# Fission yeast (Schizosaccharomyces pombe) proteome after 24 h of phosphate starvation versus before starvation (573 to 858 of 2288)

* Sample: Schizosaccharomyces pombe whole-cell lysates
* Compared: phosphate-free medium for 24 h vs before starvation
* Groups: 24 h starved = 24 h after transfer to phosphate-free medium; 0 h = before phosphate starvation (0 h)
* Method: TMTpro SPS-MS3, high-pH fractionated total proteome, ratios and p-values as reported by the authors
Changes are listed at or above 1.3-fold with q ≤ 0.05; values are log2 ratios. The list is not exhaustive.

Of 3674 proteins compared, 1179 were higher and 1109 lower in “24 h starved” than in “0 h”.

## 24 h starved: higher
mxr1 (Probable peptide methionine sulfoxide reductase) [Q09859]: +1.5; lap2 (Leucine aminopeptidase 2) [O94544]: +1.5; SPCC1020.05 (Uncharacterized protein C1020.05) [O59759]: +1.5; toc1 (Target of rapamycin complex 1 subunit toc1) [Q9HDW0]: +1.5; SPBC36B7.05c (Putative E3 ubiquitin-protein ligase C36B7.05c) [Q9HGN5]: +1.5; gdh2 (Probable NAD-specific glutamate dehydrogenase) [Q9USN5]: +1.5; gpd1 (Glycerol-3-phosphate dehydrogenase [NAD(+)] 1) [P21696]: +1.5; SPAP27G11.12 (Hid-1 family protein P27G11.12) [Q9P7M6]: +1.5; rga6 (Probable Rho-GTPase-activating protein 6) [O43027]: +1.5; sdh4 (Succinate dehydrogenase [ubiquinone] cytochrome b small subunit, mitochondrial) [Q9P7X0]: +1.5; ecm14 (Inactive metallocarboxypeptidase ecm14) [O74818]: +1.5.
cyt1 (Cytochrome c1, heme protein, mitochondrial) [O59680]: +1.5; SPAC607.08c (Uncharacterized membrane protein C6F6.13c) [Q9US10]: +1.5; SPCC1739.01 (Uncharacterized protein C1739.01) [O74463]: +1.5; SPAC11E3.12 (NADH-ubiquinone oxidoreductase 24 kDa subunit homolog C11E3.12, mitochondrial) [O13691]: +1.5; taf1 (Taz1-interacting factor 1) [O14261]: +1.5; vma13 (V-type proton ATPase subunit H) [O14265]: +1.5; atp16 (ATP synthase subunit delta, mitochondrial) [Q9P6R6]: +1.5; git1 (Adenylate cyclase activation protein git1) [Q9P7K5]: +1.5; SPAC4G8.03c (Pumilio domain-containing protein C4G8.03c) [Q09829]: +1.5; atp3 (ATP synthase subunit gamma, mitochondrial) [O74754]: +1.5; SPAC9E9.09c (Putative aldehyde dehydrogenase-like protein C9E9.09c) [O14293]: +1.5.
SPAC14C4.07 (Uncharacterized membrane protein C14C4.07) [O13714]: +1.5; gtr2 (GTP-binding protein gtr2) [O74544]: +1.5; SPAC1B3.20 (Uncharacterized protein C1B3.20) [Q9Y7I1]: +1.5; SPAC57A10.08c (Abhydrolase domain-containing protein C57A10.08c) [P87056]: +1.5; SPAC1B3.06c (Uncharacterized methyltransferase C1B3.06c) [O13871]: +1.5; urg2 (Putative uracil phosphoribosyltransferase urg2) [Q9US43]: +1.5; SPBC609.01 (Uncharacterized ribonuclease C609.01) [O94525]: +1.5; SPBP4H10.12 (UPF0303 protein P4H10.12) [Q9P7D6]: +1.5; SPAC167.05 (Uncharacterized protein C167.05) [P87132]: +1.5; SPAC12G12.11c (Uncharacterized protein C12G12.11c) [Q09874]: +1.5; coa3 (Cytochrome c oxidase assembly factor 3, mitochondrial) [G2TRJ9]: +1.5.
mug61 (Meiotically up-regulated gene 61 protein) [O13712]: +1.4; nit2 (Probable hydrolase nit2) [O94660]: +1.4; SPCC622.15c (Uncharacterized protein C622.15c) [O94602]: +1.4; vip1 (Protein vip1) [P87216]: +1.4; rcf2 (Respiratory supercomplex factor 2 homolog C1565.01) [Q9P3B2]: +1.4; psd3 (Phosphatidylserine decarboxylase proenzyme 3) [O14111]: +1.4; SPBC25B2.10 (Universal stress protein A family protein C25B2.10) [O74782]: +1.4; fnx1 (Multidrug resistance protein fnx1) [Q09752]: +1.4; gcv3 (Putative glycine cleavage system H protein, mitochondrial) [Q9HDV9]: +1.4; SPBC1778.05c (Uncharacterized protein C1778.05c) [Q9Y7J2]: +1.4; srk1 (Serine/threonine-protein kinase srk1) [O94547]: +1.4.
cox19 (Cytochrome c oxidase assembly protein cox19, mitochondrial) [O14056]: +1.4; SPBC17D11.03c (Peroxisomal protein 2) [O74758]: +1.4; fum1 (Fumarate hydratase, mitochondrial) [O94552]: +1.4; SPCC1442.04c (Reduced meiotic recombination protein C1442.04c) [O94577]: +1.4; maf1 (Repressor of RNA polymerase III transcription maf1) [O14109]: +1.4; SPAC24C9.06c (Aconitate hydratase, mitochondrial) [O13966]: +1.4; SPCC1620.08 (Succinate--CoA ligase [ADP-forming] subunit beta, mitochondrial) [O94415]: +1.4; rsv2 (Zinc finger protein rsv2) [Q9Y815]: +1.4; mic60 (MICOS complex subunit mic60) [O59725]: +1.4; mug33 (Meiotically up-regulated gene 33 protein) [O74472]: +1.4; sst4 (Vacuolar protein sorting-associated protein 27) [O13821]: +1.4.
atp5 (ATP synthase subunit 5, mitochondrial) [O74479]: +1.4; SPAC2E11.15 (Uncharacterized protein UNK4,15) [O14080]: +1.4; mim1 (Mitochondrial import protein 1) [Q9C1W7]: +1.4; pin1 (Peptidyl-prolyl cis-trans isomerase pin1) [O74448]: +1.4; SPBC115.02c (Uncharacterized protein C115.02c) [O42895]: +1.3; smn1 (SMN complex subunit smn1) [Q09808]: +1.3; gcv2 (Putative glycine dehydrogenase (decarboxylating), mitochondrial) [Q09785]: +1.3; ppk34 (Serine/threonine-protein kinase ppk34) [Q9UU87]: +1.3; SPAC5D6.04 (Uncharacterized transporter C5D6.04) [O14197]: +1.3; SPAC806.06c (Nicotinamide/nicotinic acid mononucleotide adenylyltransferase) [Q9UT53]: +1.3; glo2 (Probable hydroxyacylglutathione hydrolase glo2) [Q9UT36]: +1.3.
SPBC1703.13c (Probable mitochondrial phosphate carrier protein) [Q9P7V8]: +1.3; chz1 (Histone H2A.Z-specific chaperone chz1) [Q10239]: +1.3; fsv1 (Syntaxin-like protein fsv1) [O14222]: +1.3; ppk15 (Serine/threonine-protein kinase ppk15) [Q9P6P3]: +1.3; qcr9 (Cytochrome b-c1 complex subunit 9) [O74433]: +1.3; emi5 (Succinate dehydrogenase assembly factor 2, mitochondrial) [Q10440]: +1.3; cdc12 (Cell division control protein 12) [Q10059]: +1.3; SPAPB24D3.03 (Putative agmatinase 3) [Q9C0Y9]: +1.3; cox6 (Cytochrome c oxidase subunit 6, mitochondrial) [Q9UTF6]: +1.3; qcr1 (Probable mitochondrial-processing peptidase subunit beta) [Q9P7X1]: +1.3; rav1 (Regulator of V-ATPase in vacuolar membrane protein 1) [Q9Y817]: +1.3.
ppk18 (Serine/threonine-protein kinase ppk18) [Q8TFG6]: +1.3; SPCC417.16 (NADH dehydrogenase [ubiquinone] 1 alpha subcomplex subunit 4 homolog) [G2TRT6]: +1.3; arc3 (Actin-related protein 2/3 complex subunit 3) [Q9Y7J4]: +1.3; SPBC31F10.02 (Putative esterase C31F10.02) [P87304]: +1.3; cnp3 (Inner kinetochore subunit cnp3) [Q9USR9]: +1.3; SPCC1450.12 (PX domain-containing protein C1450.12) [Q9Y7N9]: +1.3; SPCC1442.05c (Uncharacterized protein C1442.05c) [O94578]: +1.3; SPCC663.18 (SCOCO-like protein 1) [G2TRT5]: +1.3; SPBC409.19c (Metaxin-like protein C409.19c) [Q9UUA5]: +1.3; rhp16 (ATP-dependent helicase rhp16) [P79051]: +1.3; atg20 (Autophagy-related protein 20) [Q9USM8]: +1.3.
SPCC962.01 (Uncharacterized protein C962.01) [O14065]: +1.3; qcr8 (Cytochrome b-c1 complex subunit 8) [P50523]: +1.3; SPBC83.09c (LIN1-like protein) [O94693]: +1.3; SPBC15D4.11c (Uncharacterized protein C15D4.11c) [O74316]: +1.3; SPAC16A10.01 (Uncharacterized protein C16A10.01) [P87293]: +1.3; SPCC622.11 (LIMR family protein C622.11) [O94599]: +1.3; oct1 (Mitochondrial intermediate peptidase) [Q10415]: +1.3; SPBC25H2.03 (Protein VAC14 homolog) [P87145]: +1.3; SPAC227.15 (Uncharacterized protein C227.15) [Q9UTC4]: +1.3; atg6 (Vacuolar protein sorting-associated protein atg6) [P87117]: +1.3; syj2 (Inositol-1,4,5-trisphosphate 5-phosphatase 2) [Q9USQ6]: +1.3.
SPBC1709.16c (4,5-DOPA dioxygenase extradiol-like protein) [O74741]: +1.3; qcr7 (Cytochrome b-c1 complex subunit 7) [O74533]: +1.3; SPAC23A1.14c (Uncharacterized trans-sulfuration enzyme C23A1.14c) [O42851]: +1.2; atp18 (ATP synthase subunit J, mitochondrial) [O13931]: +1.2; atp1 (ATP synthase subunit alpha, mitochondrial) [P24487]: +1.2; SPBC16H5.13 (Uncharacterized WD repeat-containing protein C16H5.13) [O42948]: +1.2; SPAC6B12.04c (Uncharacterized aminotransferase C6B12.04c) [O14209]: +1.2; ubp9 (Probable ubiquitin carboxyl-terminal hydrolase 9) [Q9P7V9]: +1.2; mog1 (Nuclear import protein mog1) [O75002]: +1.2; tps1 (Alpha,alpha-trehalose-phosphate synthase [UDP-forming]) [P40387]: +1.2; hem15 (Ferrochelatase, mitochondrial) [O59786]: +1.2.
arc5 (Actin-related protein 2/3 complex subunit 5) [Q10316]: +1.2; fmp32 (Protein fmp32, mitochondrial) [O14042]: +1.2; gdi1 (Probable secretory pathway GDP dissociation inhibitor 1) [Q10305]: +1.2; cds1 (Serine/threonine-protein kinase cds1) [Q09170]: +1.2; SPAC18G6.12c (Uncharacterized protein C18G6.12c) [Q10111]: +1.2; cpy1 (Carboxypeptidase Y) [O13849]: +1.2; cut15 (Importin subunit alpha-1) [O14063]: +1.2; SPCC663.06c (Uncharacterized oxidoreductase C663.06c) [Q7Z9I4]: +1.2; tip41 (Type 2A phosphatase activator tip41) [Q9USK5]: +1.2; SPBC21B10.08c (Uncharacterized protein C21B10.08c) [P78833]: +1.2; suc22 (Ribonucleoside-diphosphate reductase small chain) [P36603]: +1.2.
SPAC2E11.10 (Putative 2-hydroxyacid dehydrogenase UNK4.10) [O14075]: +1.2; jac1 (J-type co-chaperone jac1, mitochondrial) [Q9UTL6]: +1.2; nta1 (Protein N-terminal amidase) [O60178]: +1.2; SPBC21C3.10c (2,5-diamino-6-ribosylamino-4(3H)-pyrimidinone 5'-phosphate reductase) [Q9P7L3]: +1.2; sdh2 (Succinate dehydrogenase [ubiquinone] iron-sulfur subunit, mitochondrial) [P21911]: +1.2; vps1302 (Intermembrane lipid transfer protein vps1302) [O42926]: +1.2; ubp15 (Ubiquitin carboxyl-terminal hydrolase 15) [Q9UTT1]: +1.2; sib1 (Hydroxamate-type ferrichrome siderophore peptide synthetase) [Q9P7T1]: +1.2; rhp7 (DNA repair protein rhp7) [O74999]: +1.2; atp15 (Putative ATP synthase subunit epsilon, mitochondrial) [P87316]: +1.2; SPAPB1A10.16 (Uncharacterized protein PB1A10.16, mitochondrial) [P0CAN9]: +1.2.
arc2 (Actin-related protein 2/3 complex subunit 2) [O14241]: +1.2; atp7 (ATP synthase subunit d, mitochondrial) [O94390]: +1.2; scs22 (Vesicle-associated membrane protein-associated protein scs22) [Q10484]: +1.2; cgs1 (cAMP-dependent protein kinase regulatory subunit) [P36600]: +1.2; mam1 (Mating factor M secretion protein mam1) [P78966]: +1.2; ypt71 (Ypt/Rab-type GTPase ypt71) [Q9HDY0]: +1.2; sib2 (L-ornithine N(5)-monooxygenase) [Q9P7T0]: +1.2; SPCC965.09 (Probable nitrilase C965.09) [O59829]: +1.2; arg6 (Amino-acid acetyltransferase, mitochondrial) [O94330]: +1.2; cut9 (Anaphase-promoting complex subunit cut9) [P41889]: +1.2; mug99 (Meiotically up-regulated gene 99 protein, mitochondrial) [Q9P6M7]: +1.2.

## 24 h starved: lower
nsa1 (Ribosome biogenesis protein nsa1) [O94698]: -1.4; sss1 (Probable protein transport protein Sec61 subunit gamma) [Q09827]: -1.4; trm732 (tRNA (32-2'-O)-methyltransferase regulator trm732) [O60081]: -1.4; sgd1 (Suppressor of glycerol defect protein 1) [O13971]: -1.4; sce3 (Probable RNA-binding protein sce3) [O14369]: -1.4; tif471 (Eukaryotic translation initiation factor 4 gamma) [Q10475]: -1.4; SPAC977.12 (Probable L-asparaginase 2) [Q9UTS7]: -1.4; hom2 (Aspartate-semialdehyde dehydrogenase) [P78780]: -1.4; plo1 (Serine/threonine-protein kinase plo1) [P50528]: -1.4; ubc7 (Ubiquitin-conjugating enzyme E2-18 kDa) [O00102]: -1.4; rlp7 (Large ribosomal subunit protein uL30A) [P17937]: -1.4; rmt3 (Ribosomal protein arginine N-methyltransferase rmt3) [O13648]: -1.4; zpr1 (Zinc finger chaperone zpr1) [O13724]: -1.4; Tf2-7 (Transposon Tf2-7 polyprotein) [P0CT42]: -1.4; rpa2 (Probable DNA-directed RNA polymerase I subunit RPA2) [Q9P7X8]: -1.4; btf3 (Nascent polypeptide-associated complex subunit beta) [Q92371]: -1.4; SPBC4F6.14 (Uncharacterized RNA-binding protein C4F6.14) [O74400]: -1.4.
utp20 (U3 small nucleolar RNA-associated protein 20) [O60055]: -1.4; tef3 (Elongation factor 3) [O94489]: -1.4; rrp15 (Ribosomal RNA-processing protein 15) [Q9UTD7]: -1.4; mae1 (Malic acid transport protein) [P50537]: -1.4; chr1 (Chitin synthase regulatory factor 1) [O59732]: -1.4; rrp5 (rRNA biogenesis protein rrp5) [O74835]: -1.4; rrp3 (ATP-dependent rRNA helicase rrp3) [Q9P6N8]: -1.4; SPCC550.11 (Probable importin c550.11) [O59809]: -1.4; tif451 (Eukaryotic translation initiation factor 4E-1) [P78954]: -1.4; sre2 (Putative transcription factor sre2) [O43019]: -1.3; sup35 (Eukaryotic peptide chain release factor GTP-binding subunit) [O74718]: -1.3; nob1 (20S-pre-rRNA D-site endonuclease nob1) [Q9UTK0]: -1.3; SPCC4G3.13c (CUE domain-containing protein 4, mitochondrial) [P87238]: -1.3; SPAP32A8.03c (Uncharacterized RING finger protein P32A8.03c) [Q9C1X4]: -1.3; rpb5 (DNA-directed RNA polymerases I, II, and III subunit RPABC1) [Q09191]: -1.3; ada1 (AMP deaminase) [P50998]: -1.3; grx4 (Monothiol glutaredoxin-4) [O74790]: -1.3.
yih1 (Protein IMPACT homolog) [O13997]: -1.3; zuo1 (Zuotin) [Q9Y7I8]: -1.3; eft201 (Elongation factor 2) [O14460]: -1.3; alp31 (Tubulin-specific chaperone A) [Q9Y703]: -1.3; SPAC17G6.11c (Uncharacterized beta-glucan synthesis-associated protein C17G6.11c) [O13789]: -1.3; pvg1 (Pyruvyl transferase 1) [Q9UT27]: -1.3; met14 (Adenylyl-sulfate kinase) [Q9P7G9]: -1.3; ard1 (N-terminal acetyltransferase A complex catalytic subunit ard1) [Q9UTI3]: -1.3; spb1 (AdoMet-dependent rRNA methyltransferase spb1) [O42832]: -1.3; SPCC16C4.02c (Uncharacterized protein C16C4.02c) [O74447]: -1.3; pof1 (F-box/WD repeat-containing protein pof1) [P87053]: -1.3; SPBC13G1.09 (Uncharacterized protein C13G1.09) [O60071]: -1.3; mde1 (Methylthioribulose-1-phosphate dehydratase) [Q9HE08]: -1.3; SPAC589.06c (Uncharacterized protein C589.06c) [Q9HDZ8]: -1.3; nrd1 (Negative regulator of differentiation 1) [Q09702]: -1.3; cca2 (tRNA nucleotidyltransferase cca2) [Q9Y7U9]: -1.3; kri1 (Protein kri1) [Q09799]: -1.3.
itr2 (Myo-inositol transporter 2) [P87110]: -1.3; eif3m (Eukaryotic translation initiation factor 3 subunit M) [Q09722]: -1.3; aah3 (Alpha-amylase 3) [Q9Y7S9]: -1.3; klp5 (Kinesin-like protein 5) [O14343]: -1.3; cid16 (Caffeine-induced protein 16) [O13798]: -1.3; sum1 (Eukaryotic translation initiation factor 3 subunit I) [P79083]: -1.3; tif211 (Eukaryotic translation initiation factor 2 subunit alpha) [P56286]: -1.3; rpc40 (DNA-directed RNA polymerases I and III subunit RPAC1) [O94616]: -1.3; SPAC17G8.11c (Inositol phosphoceramide mannosyltransferase 3) [Q10323]: -1.3; SPAC631.02 (Bromodomain-containing protein C631.02) [Q9HGP4]: -1.3; cbf5 (H/ACA ribonucleoprotein complex subunit cbf5) [O14007]: -1.3; SPAC23C4.06c (UPF0665 family protein C23C4.06c) [O13926]: -1.3; tif213 (Eukaryotic translation initiation factor 2 subunit gamma) [Q09130]: -1.3; SPAC27E2.03c (Obg-like ATPase 1) [O13998]: -1.3; SPBP8B7.15c (Uncharacterized RING finger protein P8B7.15c) [O94264]: -1.3; SPBC2F12.03c (Uncharacterized serine-rich protein C2F12.03c) [O14338]: -1.2; rlp24 (Ribosome biogenesis protein rlp24) [Q10353]: -1.2.
ppp1 (Pescadillo homolog) [O60164]: -1.2; rpa12 (DNA-directed RNA polymerase I subunit RPA12) [O94703]: -1.2; rpb10 (DNA-directed RNA polymerases I, II, and III subunit RPABC5) [O13877]: -1.2; mrt4 (Ribosome assembly factor mrt4) [Q9USZ6]: -1.2; utp6 (U3 small nucleolar RNA-associated protein 6) [O60188]: -1.2; rnp24 (RNA-binding protein rnp24) [Q09100]: -1.2; alg5 (Dolichyl-phosphate beta-glucosyltransferase) [O60061]: -1.2; irs1 (Isoleucine--tRNA ligase, cytoplasmic) [O13651]: -1.2; SPCC550.15c (Cytoplasmic 60S subunit biogenesis factor SPCC550.15c) [O59811]: -1.2; fkbp39 (FK506-binding protein 39 kDa) [O74191]: -1.2; abh1 (tRNA demethylase abh1) [O60066]: -1.2; rrp14n (Ribosomal RNA-processing protein 14-N) [O14279]: -1.2; tif6 (Eukaryotic translation initiation factor 6) [O94476]: -1.2; SPBC83.13 (Uncharacterized mitochondrial carrier C83.13) [P78763]: -1.2; mak5 (ATP-dependent RNA helicase mak5) [O74393]: -1.2; ura1 (Multifunctional protein ura1) [Q09794]: -1.2; tys1 (Tyrosine--tRNA ligase, cytoplasmic) [O14055]: -1.2.
asn1 (Probable asparagine synthetase [glutamine-hydrolyzing]) [P78753]: -1.2; zhf1 (Zinc homeostasis factor 1) [O13918]: -1.2; vas2 (Valine--tRNA ligase) [O75005]: -1.2; nth1 (Endonuclease III homolog) [Q09907]: -1.2; dbp7 (ATP-dependent RNA helicase dbp7) [O60173]: -1.2; hom3 (Aspartokinase) [O60163]: -1.2; rrb1 (Ribosome assembly protein rrb1) [Q9P783]: -1.2; SPAC3F10.06c (Uncharacterized protein C3F10.06c) [Q10181]: -1.2; imp3 (U3 small nucleolar ribonucleoprotein protein imp3) [O13835]: -1.2; cpc2 (Small ribosomal subunit protein RACK1) [Q10281]: -1.2; tad3 (tRNA-specific adenosine deaminase subunit tad3) [Q9P7N4]: -1.2; pho4 (Thiamine-repressible acid phosphatase pho4) [Q01682]: -1.2; SPBC3B9.05 (Uncharacterized protein C3B9.05) [O43034]: -1.2; SPAC144.01 (Uncharacterized protein C144.01) [Q9UTM1]: -1.2; prs1 (Putative proline--tRNA ligase C19C7.06) [O60155]: -1.2; SPAC12G12.07c (Uncharacterized protein C12G12.07c) [Q09871]: -1.2; eif3f (Eukaryotic translation initiation factor 3 subunit F) [O43060]: -1.2.
tyw1 (S-adenosyl-L-methionine-dependent tRNA 4-demethylwyosine synthase) [O59761]: -1.2; nmt1 (Glycylpeptide N-tetradecanoyltransferase) [O43010]: -1.2; brx1 (Ribosome biogenesis protein brx1) [Q9HGL6]: -1.2; sir1 (Sulfite reductase [NADPH] subunit beta) [Q1K9C2]: -1.2; msy1 (Mechanosensitive ion channel protein Msy1) [O74839]: -1.2; pab1 (Polyadenylate-binding protein, cytoplasmic and nuclear) [P31209]: -1.2; adh4 (Alcohol dehydrogenase 4) [Q09669]: -1.2; SPBC16D10.01c (Probable assembly chaperone of rpl4) [Q1MTN8]: -1.2; utp10 (U3 small nucleolar RNA-associated protein 10) [O60179]: -1.2; par2 (Serine/threonine-protein phosphatase 2A 56 kDa regulatory subunit delta 2 isoform) [P78759]: -1.2; nrs1 (Probable asparagine--tRNA ligase, cytoplasmic) [O94567]: -1.2; SPAP8A3.10 (Protein ups1 homolog) [Q9UT07]: -1.2; nxt3 (Putative G3BP-like protein) [O94260]: -1.2; lrs1 (Putative leucine--tRNA ligase, cytoplasmic) [Q10490]: -1.2; mrs1 (Probable arginine--tRNA ligase, cytoplasmic) [O74781]: -1.1; gar1 (H/ACA ribonucleoprotein complex subunit gar1) [Q06975]: -1.1; rrg1 (Protein-lysine N-methyltransferase rrg1) [P40389]: -1.1.
rga4 (Probable Rho-type GTPase-activating protein 4) [O74360]: -1.1; tea3 (Tip elongation aberrant protein 3) [O14248]: -1.1; zip1 (Transcription factor zip1) [Q10424]: -1.1; def1 (RNA polymerase II degradation factor 1) [O43024]: -1.1; SPAC11G7.01 (Uncharacterized serine-rich protein C11G7.01) [O13695]: -1.1; SPAC16C9.02c (S-methyl-5'-thioadenosine phosphorylase) [Q09816]: -1.1; gas1 (1,3-beta-glucanosyltransferase gas1) [Q9P378]: -1.1; sui1 (Protein translation factor sui1) [P79060]: -1.1; rar1 (Probable methionine--tRNA ligase, cytoplasmic) [Q9UUF2]: -1.1; bud22 (Protein bud22) [O36018]: -1.1; tif32 (Eukaryotic translation initiation factor 3 subunit A) [O74760]: -1.1; SPAC4A8.06c (AB hydrolase superfamily protein C4A8.06c) [O14158]: -1.1; SPCC1672.03c (Probable guanine deaminase) [O14057]: -1.1; nip7 (60S ribosome subunit biogenesis protein nip7) [Q1MTQ9]: -1.1; bud23 (18S rRNA (guanine-N(7))-methyltransferase bud23) [Q10162]: -1.1; rpa49 (DNA-directed RNA polymerase I subunit rpa49) [O14086]: -1.1; ptc2 (Protein phosphatase 2C homolog 2) [Q09172]: -1.1.
SPBC1778.07 (Carnosine N-methyltransferase) [Q9Y7J3]: -1.1; SPAC25B8.17 (Probable intramembrane protease C25B8.17) [Q9UTA3]: -1.1; urb2 (Probable nucleolar pre-ribosomal-associated protein 2) [Q09804]: -1.1; dbp6 (ATP-dependent RNA helicase dbp6) [Q76PD3]: -1.1; rpb6 (DNA-directed RNA polymerases I, II, and III subunit RPABC2) [P36595]: -1.1; prh1 (Probable ATP-dependent RNA helicase prh1) [Q03319]: -1.1; mak16 (Protein mak16) [Q9UTE6]: -1.1.